**PI 18:2_18:0**

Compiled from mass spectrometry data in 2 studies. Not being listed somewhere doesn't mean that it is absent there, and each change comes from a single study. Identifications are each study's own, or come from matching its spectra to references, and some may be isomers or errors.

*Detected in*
* liver (Macaca fascicularis) — 1 study
* blood serum (Macaca fascicularis) — 1 study
* hepatic portal vein serum (Macaca fascicularis) — 1 study
* liver (Mus musculus) — 1 study

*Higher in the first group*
* liver of female fat-1 transgenic mice fed a high-fat diet | ethanol binge (5 g/kg, 9 h) vs saline, fat-1 mice on a high-fat diet | 2.2× (n=7)